## Translocase of outer mitochondrial membrane 20 (TOMM20), Gallus gallus

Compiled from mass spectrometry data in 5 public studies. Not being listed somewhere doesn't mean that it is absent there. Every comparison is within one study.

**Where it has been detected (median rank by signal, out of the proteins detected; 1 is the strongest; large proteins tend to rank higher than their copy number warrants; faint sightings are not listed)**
- liver — rank 580 of 5300 (1 study)
- midbrain — rank 820 of 5800 (1 study)
- chondrogenic micromass culture — rank 1500 of 5900 (1 study)
- brain — rank 1800 of 6300 (1 study)
- DT40 cells — rank 1700 of 4100 (1 study)

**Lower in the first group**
- chondrogenic micromass cultures from chicken embryonic limb bud chondroprogenitor cells; day 6 vs day 1 of chondrogenic culture: 2.7x (n=3)